## Melanoma-associated antigen D1 (Maged1), Mus musculus

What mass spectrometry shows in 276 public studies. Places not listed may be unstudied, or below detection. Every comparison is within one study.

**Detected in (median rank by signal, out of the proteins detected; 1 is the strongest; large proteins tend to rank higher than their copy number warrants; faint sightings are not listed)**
* CLU177 cells — no. 370 of 4100 (1 study)
* lens fiber cells — no. 440 of 2300 (1 study)
* cardiac outflow tract — no. 950 of 6200 (1 study)
* spinal cord neural stem cells — no. 1100 of 5400 (1 study)
* muscle stem cells — no. 1400 of 6900 (1 study)
* circle of Willis — no. 1100 of 4000 (1 study)
* lens — no. 1000 of 3100 (2 studies, 910 to 1100)
* spinal cord stem cell cultures — no. 1300 of 4900 (1 study)
* ventral tegmental area — no. 780 of 1700 (1 study)
* Pfa1 cells — no. 1300 of 4100 (1 study)
* oocytes — no. 1200 of 3900 (2 studies, 1200 to 1300)
* tenocytes — no. 1700 of 6200 (1 study)
* astrocytes — no. 1700 of 6200 (1 study)
* neocortex — no. 1600 of 5100 (1 study)
* pancreatic islets — no. 1900 of 7200 (4 studies, 1500 to 2800)
* E0771 cells — no. 1800 of 6000 (1 study)
* Neuro-2a cells — no. 1600 of 5200 (4 studies, 1200 to 2000)
* skin fibroblasts — no. 1800 of 5400 (1 study)
* hippocampal neurons — no. 2100 of 7300 (2 studies)
* embryo head — no. 2200 of 7400 (1 study)
* neural stem cells — no. 1600 of 4000 (3 studies, 1200 to 2200)
* primary myoblasts — no. 2000 of 6000 (1 study)
* cerebellum — no. 2200 of 6900 (3 studies, 1100 to 4200)
* posterior presomitic mesoderm — no. 2300 of 7400 (1 study)
* spermatogonia — no. 2100 of 5900 (2 studies, 1800 to 2400)
* cortical neurons (Mus musculus with West Nile virus) — no. 1900 of 4800 (1 study)
* lung fibroblasts — no. 2400 of 7100 (1 study)
* anterior presomitic mesoderm — no. 2500 of 7500 (1 study)
* ovary — no. 2400 of 6900 (2 studies, 1500 to 3400)
* brain endothelial cells — no. 2500 of 7200 (1 study)
* hippocampal CA pyramidal cell layer — no. 1800 of 3800 (1 study)
* fibroblasts — no. 2600 of 7900 (1 study)
* C2C12 cells — no. 2300 of 6100 (2 studies, 1900 to 2700)
* somites — no. 2600 of 7500 (1 study)
* cortical neurons — no. 2300 of 5800 (6 studies, 1000 to 3800)
* MPC3 cells — no. 1500 of 2500 (1 study)
* dorsal root ganglion — no. 2900 of 8800 (2 studies, 2500 to 3300)
* pancreas — no. 2700 of 7400 (2 studies, 920 to 4500)
* B16 cells — no. 2400 of 5600 (1 study)
* thalamus — no. 3000 of 8800 (1 study)
* lung adenocarcinoma cells — no. 2400 of 5500 (1 study)
* soleus muscle — no. 2200 of 4800 (1 study)
* olfactory bulb — no. 2000 of 3600 (1 study)
* dentate gyrus granule cell layer — no. 2000 of 3700 (1 study)
* embryonic fibroblasts — no. 2700 of 6400 (18 studies, middle half 2300 to 3200)
* sciatic nerve — no. 2800 of 6700 (4 studies, 2100 to 3200)
* embryonic stem cells — no. 2600 of 5700 (13 studies, middle half 2300 to 3500)
* GT1-7 cells — no. 2100 of 3700 (1 study)
* cerebral cortex — no. 2900 of 6700 (8 studies, middle half 2500 to 3500)
* head — no. 2700 of 5800 (1 study)
* primary neurons — no. 3500 of 9200 (1 study)
* cultured hippocampal neurons — no. 2400 of 4400 (1 study)
* neural progenitor cells — no. 2500 of 4600 (2 studies, 1600 to 3400)
* hypothalamus — no. 2900 of 6300 (5 studies, 1900 to 4700)
* spinal cord — no. 2200 of 3500 (3 studies, 2000 to 3400)
* MEF cells — no. 2700 of 5100 (1 study)
* C2C12 myotubes — no. 2700 of 5400 (2 studies, 2500 to 2900)
* retina — no. 2900 of 6100 (5 studies, 1500 to 3300)
* granulosa cells — no. 2200 of 3200 (1 study)
* MIN6 cells — no. 2900 of 5600 (2 studies, 2000 to 3900)
* brain — no. 3100 of 6000 (26 studies, middle half 2600 to 3700)
* striatum — no. 3000 of 5700 (5 studies, 2300 to 3800)
* KPK cells — no. 2400 of 3700 (1 study)
* brainstem — no. 2900 of 5000 (2 studies, 2300 to 3400)
* hippocampus — no. 2900 of 5100 (18 studies, middle half 2500 to 3600)
* cortico-hippocampal neurons — no. 2600 of 4000 (1 study)
* B16-F10 cells — no. 3500 of 7400 (1 study)
* kidney tubules — no. 3200 of 6100 (2 studies, 2800 to 3600)
* embryonic cerebral cortex — no. 3200 of 6200 (2 studies, 2400 to 4100)
* forebrain excitatory neurons — no. 2800 of 4700 (1 study)
* left atrium — no. 3000 of 5500 (1 study)
* IMG microglial cells — no. 3700 of 8100 (1 study)
* CGR8 cells — no. 3200 of 6000 (1 study)
* Hepa 1-6 cells — no. 3200 of 6100 (2 studies, 2300 to 4200)
* heart left ventricle — no. 3000 of 5100 (2 studies, 2700 to 3200)
* NSC-34 cells — no. 3300 of 6300 (1 study)
* neuroblastoma tumor — no. 3800 of 8200 (2 studies, 3100 to 4600)
* cortex — no. 3500 of 6700 (1 study)
* immortalized bone marrow-derived macrophages — no. 2700 of 3900 (2 studies, 2400 to 2900)
* right atrium — no. 3200 of 5500 (1 study)
* NIH-3T3 cells — no. 3400 of 6200 (2 studies, 2500 to 4400)
* testis — no. 3900 of 7800 (4 studies, 3300 to 4000)
* CD8+ T cells — no. 3900 of 7700 (2 studies, 3000 to 4800)
* pericytes — no. 3200 of 5000 (1 study)
* pancreatic epithelial cells — no. 3400 of 5400 (1 study)
* liver — no. 3700 of 6600 (21 studies, middle half 2700 to 4400)
* iKras PDAC cells — no. 3300 of 5100 (1 study)
* retinal progenitor cells — no. 3200 of 4700 (1 study)
* lung — no. 3900 of 6600 (5 studies, 2100 to 5400)
* gastruloids — no. 3500 of 5500 (1 study)
* neural retina — no. 3800 of 6200 (2 studies, 3300 to 4300)
* heart — no. 3800 of 6000 (3 studies, 2100 to 4300)
* LM3 cells — no. 3800 of 5800 (1 study)
* embryo — no. 3800 of 5700 (1 study)
* BV-2 cells — no. 4200 of 7100 (2 studies, 3900 to 4600)
* LLC cells — no. 3700 of 5500 (1 study)
* cortical astrocytes — no. 4100 of 6500 (1 study)
* diaphragm — no. 4000 of 6100 (1 study)
* MutuDC cells — no. 4100 of 6400 (1 study)
* forebrain — no. 4500 of 7600 (1 study)
* prefrontal cortex — no. 4100 of 6200 (3 studies, 2800 to 4200)
* visceral adipose tissue — no. 4200 of 6300 (2 studies, 2500 to 6000)
* pancreatic cancer cells — no. 4600 of 7100 (1 study)
* cultured microglia — no. 4600 of 7000 (1 study)
* pluripotent stem cells — no. 4700 of 7000 (1 study)
* kidney — no. 5200 of 8200 (3 studies, 3100 to 6000)
* ML-1 cells — no. 4800 of 7000 (1 study)
* hepatoma cells — no. 5400 of 8600 (1 study)
* mammary xenograft tumor (Homo sapiens with Mus musculus) — no. 5300 of 8100 (1 study)
* gonadal white adipocytes — no. 5300 of 7600 (1 study)
* thymus — no. 5500 of 8000 (1 study)
* thoracic aorta — no. 5500 of 7900 (1 study)
* glomeruli — no. 6600 of 9700 (1 study)

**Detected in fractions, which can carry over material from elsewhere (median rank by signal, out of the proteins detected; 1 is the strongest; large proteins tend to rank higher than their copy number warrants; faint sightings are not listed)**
* C2C12 cells, cytoplasm — no. 1700 of 6900 (1 study)

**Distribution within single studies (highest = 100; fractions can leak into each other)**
* left atrium 100, right atrium 84, right ventricle 24, left ventricle 16
* brain 100, liver 49, kidney 46
* dorsal root ganglion 100, sciatic nerve 82, dorsal spinal cord 42, paw skin 19
* fractions of neural stem cells: cytosol 100, whole 81, nucleus 34
* fractions of 4T1 cells: blebbisomes 100, small extracellular vesicles 59, large extracellular vesicles 42, 2800 g pellet 20, down to motile vesicles 8

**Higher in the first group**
* trametinib plus nintedanib (3 days) vs untreated — secreted proteins in concentrated culture supernatant of mouse 9091 pancreatic cancer cells — 1.5× (n=3)
* trametinib plus nintedanib (7 days) vs untreated — secreted proteins in concentrated culture supernatant of mouse 9091 pancreatic cancer cells — 2.1× (n=3)
* 48 h vs 0 h — mouse embryonic stem cell-derived gastruloids — 3.5× (n=3)
* 72 h vs 0 h — mouse embryonic stem cell-derived gastruloids — 2.6× (n=3)
* 96 h vs 0 h — mouse embryonic stem cell-derived gastruloids — 2.5× (n=3)
* 120 h vs 0 h — mouse embryonic stem cell-derived gastruloids — 2.3× (n=3)
* Rbm20 P635L knock-in vs wild type — NP-40 soluble fraction of left ventricles of 14-17 week old mice — 1.5× (n=6)
* Rbm20 R636Q knock-in vs wild type — NP-40 soluble fraction of left ventricles of 14-17 week old mice — 1.6× (n=6)
* 6-AN/Cys@ZIF-8 (24 h) vs untreated — mouse Hepa1-6 hepatoma cells — 1.6× (n=4)
* ethanol vs untreated, in Bbs4 knockout cells — mouse kidney medullary (KM) cells — quantified only in Bbs4 KO EtOH (n=3)
* postnatal day 30 vs postnatal day 1, wild type — whole lenses of postnatal day 30 C57BL/6J mice vs whole lenses of postnatal day 1 C57BL/6J mice — 1.4× (n=3)
* hepatocyte-specific Atg7 knockout vs control — cytoplasmic fraction of livers from 3-month-old C57BL/6 mice — 2.4×
* tirapazamine-resistant subline (kept in 5 µM tirapazamine) vs parental line — mouse MH22a hepatoma cells — 1.6× (n=3)
* lean-mouse adipocyte EVs (ultracentrifugation) vs vehicle — SILAC heavy-labelled mouse MIN6 insulinoma cells — 1.7× (n=4)
* obese-mouse adipocyte EVs (ultracentrifugation) vs vehicle — SILAC heavy-labelled mouse MIN6 insulinoma cells — 1.7× (n=4)
* 2.5 µM MG132 vs DMSO, 8 h — detergent-insoluble fraction of mouse Neuro-2a neuroblastoma cells — 6.7× (n=3)
* 5 µM MG132 vs DMSO, 8 h — detergent-insoluble fraction of mouse Neuro-2a neuroblastoma cells — 9.8× (n=3)
* valinomycin with oleic acid vs valinomycin alone — mouse NIH-3T3 fibroblasts — quantified only in Valinomycin + oleic acid (n=3)
* chronic hypoxia vs standard chow diet (normoxia) — right ventricle of adult mice — 1.6× (n=4)
* NHWD870 (4 mg/kg, 3 weeks) vs untreated — testis of six-week-old male C57 mice — 1.3× (n=3)

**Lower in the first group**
* 4 weeks vs 1 week of age — brain of C57BL/6J mice — 1.5× (n=9)
* NMDA-induced chemical LTD vs untreated — primary cortical neurons cultured from E16.5 C57BL/6 mouse embryos — 1.3× (n=4)
* oxaliplatin (50 uM, 48 h) vs vehicle — cultured dorsal root ganglion explants of adult wild-type mice — 1.7× (n=4)
* CYLD-deficient vs wild-type, day 4 of reprogramming — mouse embryonic fibroblasts and early iPSC colonies during reprogramming with Yamanaka factors — 1.9× (n=3)
* day 3 vs day 0 of reprogramming, wild-type — mouse embryonic fibroblasts and early iPSC colonies during reprogramming with Yamanaka factors — 1.8× (n=3)
* day 3 vs day 0 of reprogramming, CYLD-deficient — mouse embryonic fibroblasts and early iPSC colonies during reprogramming with Yamanaka factors — 1.6× (n=3)
* 200 nM halofuginone (5 h) vs untreated, in eIF2α S/S cells — mouse embryonic fibroblasts with wild-type eIF2α (S/S) — 1.5× (n=2)
* 200 nM halofuginone (5 h) vs untreated, in eIF2α A/A cells — mouse embryonic fibroblasts with non-phosphorylatable eIF2α (S51A, A/A) — 1.5× (n=2)
* 48 h of epiblast-like cell induction vs untreated — mouse embryonic stem cells (E14TG2a) differentiated towards epiblast-like cells — 1.5× (n=4)
* serum/LIF steady state vs 2iL ground state — mouse E14Tg2a embryonic stem cells — 2.1× (n=3)
* epiblast-like stem cells (72 h) vs 2iL ground state — mouse E14Tg2a embryonic stem cells — 1.9× (n=3)
* 2iL to serum/LIF for 1 day vs 2iL — mouse E14Tg2a embryonic stem cells — 2× (n=3)
* 2iL to serum/LIF for 3 days vs 2iL — mouse E14Tg2a embryonic stem cells — 2.2× (n=3); this study has 2 more such comparisons
* XO vs XX wild type — female 1.8 XX mouse embryonic stem cells — 1.6× (n=6)
* 4 weeks vs 1 week of age — kidney of C57BL/6J mice — 1.7× (n=10)
* K6W-Ub transgenic vs wild type, at postnatal day 1 — whole lenses of postnatal day 1 C57BL/6J mice — 1.3× (n=3)
* hepatocyte Tsc1 knockout with RagA GTP vs wild type — livers of adult female mice after 24 h fasting — 1.3× (n=4)
* advanced NASH (fibrotic) vs normal — liver of mice — 11× (n=8)
* p62 T352A knock-in vs p62 wild type, both with hepatocyte Atg7 knockout — cytoplasmic fraction of livers from 3-month-old C57BL/6 mice — 2.6×
* osmotic stress (sucrose 450 mosm/L, 24 h) vs control medium, both mock transfected — mouse embryonic fibroblast (MEF) cells — 2.5× (n=5)
* osmotic stress (sucrose 450 mosm/L, 24 h) vs control medium, both Bpgm knockdown — mouse embryonic fibroblast (MEF) cells — 2.2× (n=5)
* Ndufs4 knockout vs non-targeting control — allograft tumors of mouse melanoma cells grown in C57BL/6 mice — 1.6× (n=4)
* P0 vs E17 — neocortex lysate of CD-1 mice — 1.7× (n=3)
* postnatal day 10 vs day 5 — oocytes isolated from mouse ovaries — 1.7× (n=6)
* postnatal day 15 vs day 10 — oocytes isolated from mouse ovaries — 3.2× (n=6)
* 24 h 2D culture of primary hepatocytes vs whole liver — primary hepatocytes isolated from liver of adult male C57BL/6NTac mice and 2D-cultured vs liver of adult male C57BL/6NTac mice — 3.6× (n=8)
* zygotene vs leptotene spermatocytes — sorted male germ cells from mouse testis — 3.1× (n=3)

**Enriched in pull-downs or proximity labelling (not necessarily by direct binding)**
* anti-EZH2 pull-down vs IgG control — immunoprecipitates from the cytoplasmic fraction of mouse B16 melanoma cells — quantified only in EZH2 IP (n=3)
* GFP-Eps8 pull-down vs GFP alone, both untreated — anti-GFP pull-downs from mouse CAD cells — quantified only in Eps8 untreated (n=5)
* APEX2-CDK3 proximity labeling vs control AAV — biotin-phenol proximity-labeled streptavidin pull-downs from AAV-infected primary mouse cortical neurons — 4.6× (n=3)
* Advillin-Cre TurboID vs Cre-negative control, both given biotin water — streptavidin pull-downs from L3-L5 dorsal root ganglia of adult mice fed biotin water — quantified only in TurboID neurons (n=8)
* ATG7(2) pull-down vs empty vector pull-down — anti-FLAG pull-downs from Atg7 knockout mouse embryonic fibroblasts — quantified only in ATG7(2) bait (n=3)
* FLAG-Eif4a2 isoform 1 pull-down vs empty FLAG vector — anti-FLAG pull-downs from Eif4a2-knockout mouse embryonic stem cells — 21× (n=3)
* FLAG-Eif4a2 PTC pull-down vs empty FLAG vector — anti-FLAG pull-downs from Eif4a2-knockout mouse embryonic stem cells — 14× (n=3)
* KLF5 antibody pull-down vs IgG control — anti-KLF5 and control IgG immunoprecipitations from mouse E14 embryonic stem cells — quantified only in ESC KLF5 (n=3)
* Homer1 intrabody-TurboID vs control TurboID — biotinylated proteins captured from hippocampal CA1 pyramidal neurons of mice — 3.8× (n=4)
* wild-type SFPQ pull-down vs empty vector, both under oxidative stress — co-immunoprecipitations from mouse N2A cells expressing HA-tagged human SFPQ variants or empty vector — 2.4× (n=4)
* altSFPQ pull-down vs empty vector, both under oxidative stress — co-immunoprecipitations from mouse N2A cells expressing HA-tagged human SFPQ variants or empty vector — 2.2× (n=4)
* NLS-truncated SFPQ pull-down vs empty vector, both under oxidative stress — co-immunoprecipitations from mouse N2A cells expressing HA-tagged human SFPQ variants or empty vector — 2.2× (n=4)
* Avi-PLEKHS1 pull-down vs untagged control pull-down, Pten wild type — streptavidin pull-downs from prostate of mice — 2.6× (n=2)

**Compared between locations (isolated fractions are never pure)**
* MoVes vs small EVs — extracellular vesicles from mouse 4T1 breast cancer cells — 6.8× lower (n=3)
* MoVes vs large EVs — extracellular vesicles from mouse 4T1 breast cancer cells — 6× lower (n=3)
* cTECs vs mTECs — Mus musculus — 1.5× higher (n=3)
* dorsal spinal cord vs dorsal root ganglia — Mus musculus — 2.3× lower (n=6)
* kidney vs brain — Mus musculus — 2.2× lower (n=2)
* left atrium vs left ventricle — heart tissue of mice — 5.1× higher (n=3)
* liver vs brain — Mus musculus — 2× lower (n=2)
* nucleus vs whole cell input — mouse neural stem cells — 2.3× lower (n=4)
* nucleus vs cytosol — mouse neural stem cells — 3× lower (n=4)
* right atrium vs right ventricle — heart tissue of mice — 3.4× higher (n=3)

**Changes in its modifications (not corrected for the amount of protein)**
* S166 phosphorylation (Q9QYH6): BCNU and auranofin (2 h) vs untreated, both stimulated with insulin — 3T3-L1 adipocytes differentiated in culture from fibroblasts — 2.2× higher (n=4)
* S166 phosphorylation (Q9QYH6): insulin stimulation vs no insulin, both untreated — 3T3-L1 adipocytes differentiated in culture from fibroblasts — 3.8× higher (n=4)
* S166 phosphorylation (Q9QYH6): insulin (100 nM, 10 min) vs no insulin, in control cells — mouse 3T3-L1 adipocytes differentiated in culture — 8.6× higher (n=6)
* S166 phosphorylation (Q9QYH6): insulin (100 nM, 10 min) vs no insulin, in dexamethasone-treated cells — mouse 3T3-L1 adipocytes differentiated in culture — 18× higher (n=4)
* S166 phosphorylation (Q9QYH6): TNF vs untreated, both unstimulated — mouse 3T3-L1 adipocytes differentiated in culture — 7.2× higher (n=4)
* S166 phosphorylation (Q9QYH6): HBSS starvation (1 h) vs fed DMEM, in ULK1-re-expressing cells — ULK1/ULK2 double knockout mouse embryonic fibroblasts — 1.5× lower (n=5)
* S166 phosphorylation (Q9QYH6): 32 °C vs 37 °C, both in 350 mOsm/l medium — quiescent primary lung fibroblasts from mice, grown to confluence in culture — 1.5× lower (n=2)
* S264 phosphorylation (Q9QYH6): norepinephrine (30 min) vs untreated — isolated pancreatic islets of mice — 1.3× lower (n=3)
* S319 phosphorylation (Q9QYH6): 4OHT induction of cRAF-ErT2 (2 h) vs non-induced, both with DMSO — Erk1-knockout, Erk2-null mouse embryonic stem cells expressing analogue-sensitive Erk2 Q103A and inducible cRAF-ErT2 — 1.4× higher (n=3)
* S319 phosphorylation (Q9QYH6): 1-NM-PP1 vs DMSO pretreatment, both with 4OHT induction — Erk1-knockout, Erk2-null mouse embryonic stem cells expressing analogue-sensitive Erk2 Q103A and inducible cRAF-ErT2 — 1.6× lower (n=3)
* T312 phosphorylation (Q9QYH6): TrkC D240A;D242A knock-in vs wild type — cortex of 4-6 week-old mice — 1.3× higher (n=4)
* Y161 phosphorylation (Q9QYH6): dexamethasone vs untreated, both insulin-stimulated — mouse 3T3-L1 adipocytes differentiated in culture — 9.7× lower (n=4)